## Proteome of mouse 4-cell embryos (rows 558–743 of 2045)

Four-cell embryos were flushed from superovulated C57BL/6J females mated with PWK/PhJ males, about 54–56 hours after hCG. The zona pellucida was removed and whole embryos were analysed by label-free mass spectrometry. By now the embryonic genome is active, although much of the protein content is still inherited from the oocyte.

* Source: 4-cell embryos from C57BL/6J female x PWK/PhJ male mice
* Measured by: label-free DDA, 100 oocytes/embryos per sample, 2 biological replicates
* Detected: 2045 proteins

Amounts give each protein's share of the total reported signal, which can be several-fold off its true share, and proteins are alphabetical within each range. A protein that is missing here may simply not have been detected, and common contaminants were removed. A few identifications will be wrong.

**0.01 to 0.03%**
* Aars1 [Q8BGQ7]
* Acaa1a [Q921H8]
* Acbd3 [Q8BMP6]
* Acot7 [Q91V12]
* Acot8 [P58137]
* Actn1 [Q7TPR4]
* Actr1a [P61164]
* Ahcyl1 [Q80SW1]
* Aimp2 [Q8R010]
* Aldh6a1 [Q9EQ20]
* Arih1 [Q9Z1K5]
* Arpc1b [Q9WV32]
* Aspscr1 [Q8VBT9]
* Atad1 [Q9D5T0]
* Atp6v0d1 [P51863]
* Camk2g [Q923T9]
* Cast [P51125]
* Cdc37 [Q61081]
* Cdk5 [P49615]
* Cdo1 [P60334]
* Clic4 [Q9QYB1]
* Clta [O08585]
* Cnn3 [Q9DAW9]
* Cope [O89079]
* Copg2 [Q9QXK3]
* Copz1 [P61924]
* Coro1c [Q9WUM4]
* Cox5b [P19536]
* Dbi [P31786]
* Dctn2 [Q99KJ8]
* Dcun1d1 [Q9QZ73]
* Ddost [O54734]
* Dtx2 [Q8R3P2]
* Eif1 [P48024]
* Eif5 [P59325]
* Erp29 [P57759]
* Etfb [Q9DCW4]
* Fkbp2 [P45878]
* Gfpt1 [P47856]
* Gnb1 [P62874]
* Hnrnpf [Q9Z2X1]
* Hook1 [Q8BIL5]
* Hspa1a/Hspa1b [Q61696]
* Hspa2 [P17156]
* Iqgap1 [Q9JKF1]
* Ivd [Q9JHI5]
* Jpt1 [P97825]
* Lamtor1 [Q9CQ22]
* Lancl1 [O89112]
* Lpin2 [Q99PI5]
* Lsm1 [Q8VC85]
* Lsm14b [Q8CGC4]
* Lsm3 [P62311]
* Micu2 [Q8CD10]
* Mtap [Q9CQ65]
* Nars1 [Q8BP47]
* Nedd8 [P29595]
* Nln [Q91YP2]
* Nrdc [Q8BHG1]
* Ovgp1 [Q62010]
* Pa2g4 [P50580]
* Pcbp2 [Q61990]
* Pcca [Q91ZA3]
* Pdxdc1 [Q99K01]
* Pex14 [Q9R0A0]
* Pfkl [P12382]
* Phpt1 [Q9DAK9]
* Pik3r1 [P26450]
* Prdx3 [P20108]
* Psap [Q61207]
* Psma1 [Q9R1P4]
* Psmb1 [O09061]
* Psmc5 [P62196]
* Psmd3 [P14685]
* Ptpn11 [P35235]
* Rab4a [P56371]
* Relch [Q148V7]
* Rpl6 [P47911]
* Rpl7a [P12970]
* Rps14 [P62264]
* Rps3 [P62908]
* Rps4x [P62702]
* Rrm2b [Q6PEE3]
* Rtcb [Q99LF4]
* Sacm1l [Q9EP69]
* Sec22b [O08547]
* Ski [Q60698]
* Slc12a9 [Q99MR3]
* Sptan1 [P16546]
* Stx12 [Q9ER00]
* Sypl1 [O09117]
* Tcea1 [P10711]
* Tcl1b2 [P56841]
* Tfam [P40630]
* Tmed9 [Q99KF1]
* Txn2 [P97493]
* Txnl1 [Q8CDN6]
* Uba2 [Q9Z1F9]
* Ube2i [P63280]
* Usp14 [Q9JMA1]
* Usp28 [Q5I043]
* Vamp3/Vamp2 [P63024]
* Vma21 [Q78T54]
* Vta1 [Q9CR26]
* Wars1 [P32921]
* Wdr82 [Q8BFQ4]

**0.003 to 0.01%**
* Aco1 [P28271]
* Aip [O08915]
* Aldh4a1 [Q8CHT0]
* Ano10 [Q8BH79]
* Arl3 [Q9WUL7]
* Arpc5l [Q9D898]
* Atic [Q9CWJ9]
* Atp5f1d [Q9D3D9]
* Atp6v1c1 [Q9Z1G3]
* Atp6v1f [Q9D1K2]
* Atp6v1g1 [Q9CR51]
* Cnot1 [Q6ZQ08]
* Cox17 [P56394]
* Cox6b1 [P56391]
* Ctsd [P18242]
* Cul3 [Q9JLV5]
* Dars1 [Q922B2]
* Dync1i2 [O88487]
* Eif3c [Q8R1B4]
* Eif3j2 [Q66JS6]
* Eif3l [Q8QZY1]
* Eif6 [O55135]
* Epb41l2 [O70318]
* Ern1 [Q9EQY0]
* Faah [O08914]
* Fsd1 [Q7TPM6]
* Fxr1 [Q61584]
* Gsr [P47791]
* Hdlbp [Q8VDJ3]
* Hspa1b/Hspa1a [P17879]
* Huwe1 [Q7TMY8]
* Idh3g [P70404]
* Kpna6 [O35345]
* Lypla1 [P97823]
* Lyplal1 [Q3UFF7]
* Mapk1 [P63085]
* Mat2b [Q99LB6]
* Mfge8 [P21956]
* Myo6 [Q64331]
* Naa50 [Q6PGB6]
* Nadk2 [Q8C5H8]
* Ndufab1 [Q9CR21]
* Ndufs1 [Q91VD9]
* Nipsnap1 [O55125]
* Nt5c2 [Q3V1L4]
* Osbpl8 [B9EJ86]
* Paip1 [Q8VE62]
* Pak1 [O88643]
* Pld1 [Q9Z280]
* Plxnb2 [B2RXS4]
* Ppid [Q9CR16]
* Ppp1ca [P62137]
* Ppp1r7 [Q3UM45]
* Ppp5c [Q60676]
* Prdx6 [O08709]
* Psma3 [O70435]
* Psmb4 [P99026]
* Psmb5 [O55234]
* Rap1b [Q99JI6]
* Reep5 [Q60870]
* Rpl17 [Q9CPR4]
* Rpl18a [P62717]
* Rpl3 [P27659]
* Rps12 [P63323]
* Rps19 [Q9CZX8]
* Rps20 [P60867]
* Rps6 [P62754]
* Sae1 [Q9R1T2]
* Sart3 [Q9JLI8]
* Set [Q9EQU5]
* Sh3bgrl3 [Q91VW3]
* Slc3a2 [P10852]
* Sod2 [P09671]
* Supt16h [Q920B9]
* Syncrip [Q7TMK9]
* Tbcd [Q8BYA0]
* Tsn [Q62348]
* Ttll12 [Q3UDE2]
* Ube2l3 [P68037]
* Wdr5 [P61965]